**Mitochondrial import receptor subunit-like protein (CTHT_0062880) in Chaetomium thermophilum**

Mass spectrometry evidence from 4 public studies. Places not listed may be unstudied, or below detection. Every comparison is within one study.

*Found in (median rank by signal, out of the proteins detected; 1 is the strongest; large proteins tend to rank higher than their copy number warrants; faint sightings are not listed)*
* mycelium [#240 of 3700 (1 study)]
* cultured cells [#1000 of 5000 (1 study)]

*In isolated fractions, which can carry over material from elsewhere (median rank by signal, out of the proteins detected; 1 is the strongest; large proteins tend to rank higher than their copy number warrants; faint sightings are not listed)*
* cultured cells, high-molecular-weight SEC fractions [#720 of 3000 (1 study)]

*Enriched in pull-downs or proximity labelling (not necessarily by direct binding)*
* Naa15 pull-down vs untagged wild-type control, in IgG-Sepharose TAP pull-outs from mycelium of Chaetomium thermophilum: 3.9x (n=3)